== CHLRE_17g712300v5 – Uncharacterized protein in Chlamydomonas reinhardtii ==

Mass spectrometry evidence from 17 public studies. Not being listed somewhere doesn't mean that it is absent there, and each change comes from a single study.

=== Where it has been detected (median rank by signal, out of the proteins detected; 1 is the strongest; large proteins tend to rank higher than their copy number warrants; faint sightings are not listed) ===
cultured cells: no. 780 of 2400 (14 studies, middle half 560 to 1000)

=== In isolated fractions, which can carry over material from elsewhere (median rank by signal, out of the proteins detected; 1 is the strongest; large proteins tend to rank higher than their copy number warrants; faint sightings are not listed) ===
cultured cells, membranes: no. 150 of 1800 (1 study)

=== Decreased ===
high light for 24 h vs normal light [Chlamydomonas reinhardtii cells grown photoautotrophically in TP medium (strains CC-124, CC-125 and CC-4375 IFT46::YFP)]: 1.9× (n=12)

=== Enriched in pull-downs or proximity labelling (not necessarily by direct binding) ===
HA-tagged uS3 pull-down (chloramphenicol) vs wild-type untagged control pull-down [anti-HA pull-downs from Chlamydomonas reinhardtii cells]: 52× (n=3)
uL5c-HA pull-down vs untagged control, both at 25 °C [anti-HA pull-downs of plastid ribosomes (uL5c-HA) from Chlamydomonas reinhardtii CC-1690 cells vs anti-HA pull-downs from Chlamydomonas reinhardtii CC-1690 cells without HA-tagged protein]: 33× (n=3)
uL5c-HA pull-down vs untagged control, both after 15 min at 40 °C [anti-HA pull-downs of plastid ribosomes (uL5c-HA) from Chlamydomonas reinhardtii CC-1690 cells vs anti-HA pull-downs from Chlamydomonas reinhardtii CC-1690 cells without HA-tagged protein]: 24× (n=3)
uL5c-HA pull-down vs untagged control, both after 180 min at 40 °C [anti-HA pull-downs of plastid ribosomes (uL5c-HA) from Chlamydomonas reinhardtii CC-1690 cells vs anti-HA pull-downs from Chlamydomonas reinhardtii CC-1690 cells without HA-tagged protein]: 64× (n=3)